MTHFR1, Methylenetetrahydrofolate reductase (NADH) 1, Arabidopsis thaliana

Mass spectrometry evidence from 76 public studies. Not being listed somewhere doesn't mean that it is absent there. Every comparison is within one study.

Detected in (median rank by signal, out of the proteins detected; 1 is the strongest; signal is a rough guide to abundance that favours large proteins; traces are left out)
* leaf epidermis (Arabidopsis thaliana with Fusarium graminearum): no. 130 of 3600 (1 study)
* leaf epidermis: no. 170 of 3700 (1 study)
* whole plant: no. 250 of 4600 (5 studies, 140 to 770)
* cell suspension culture: no. 290 of 4800 (1 study)
* seedling: no. 300 of 3800 (20 studies, middle half 200 to 350)
* leaf trichomes: no. 160 of 940 (1 study)
* leaf: no. 290 of 2100 (17 studies, middle half 200 to 380)
* rosette: no. 330 of 2500 (5 studies, 150 to 460)
* root: no. 460 of 4800 (7 studies, 280 to 690)
* shoot: no. 470 of 4100 (6 studies, 150 to 770)
* seedling (Arabidopsis thaliana with Actinacidiphila cocklensis): no. 370 of 2400 (1 study)
* seedling (Arabidopsis thaliana with Actinacidiphila bryophytorum): no. 400 of 2400 (1 study)
* mature pollen: no. 610 of 3700 (1 study)
* embryo: no. 580 of 1900 (1 study)
* seed: no. 1000 of 4600 (2 studies, 870 to 1100)
* dry seed: no. 860 of 2800 (1 study)
* cultured cells: no. 1000 of 3500 (3 studies, 510 to 1200)

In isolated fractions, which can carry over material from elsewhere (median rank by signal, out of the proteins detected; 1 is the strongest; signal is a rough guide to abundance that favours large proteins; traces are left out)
* cotyledon, soluble fraction: no. 57 of 1800 (1 study)
* hypocotyl, cytosol: no. 75 of 2900 (1 study)
* leaf, ammonium sulfate fraction: no. 71 of 1300 (1 study)
* leaf, apoplastic fluid: no. 140 of 1300 (1 study)
* cell suspension culture, soluble fraction: no. 350 of 6000 (1 study)
* leaf, membranes: no. 310 of 2600 (1 study)
* leaf, Golgi apparatus: no. 200 of 730 (1 study)
* leaf, cell wall: no. 380 of 2300 (1 study)
* leaf apoplast, apoplastic fluid (Arabidopsis thaliana with Albugo laibachii): no. 410 of 2000 (1 study)
* leaf apoplast, apoplastic fluid: no. 430 of 1800 (1 study)
* inflorescence, nuclei-enriched extract: no. 600 of 3200 (1 study)
* seed, polysomes: no. 990 of 6400 (1 study)
* leaf apoplast, apoplastic fluid (Arabidopsis thaliana with Albugo candida): no. 600 of 2000 (1 study)
* root, plasma membrane: no. 1300 of 4800 (1 study)
* seed, monosomes: no. 1700 of 6300 (1 study)

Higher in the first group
* 72 h vs 48 h after imbibition, in seeds of Arabidopsis thaliana Col-0: 1.6× (n=3)
* imbibed (48 h) vs freshly harvested seeds, polysomal fraction, in seeds of Arabidopsis thaliana accession Col-0: 3.2× (n=3)

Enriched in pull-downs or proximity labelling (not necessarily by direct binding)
* BIN2-YFP-TurboID vs YFP-YFP-TurboID proximity labeling, in transgenic Arabidopsis thaliana seedlings expressing TurboID fusions, grown 16 days on 14N or 15N medium: 3.5× (n=2)
* GBPL3-TurboID-3HA pull-down vs wild-type control pull-down, in streptavidin pull-downs from biotin-treated 7-day-old Arabidopsis thaliana seedlings: 9.7× (n=2)
* PNET1-TurboID pull-down vs wild type, in streptavidin pull-downs of biotinylated proteins from 4-day-old Arabidopsis thaliana seedlings: 9.3× (n=2)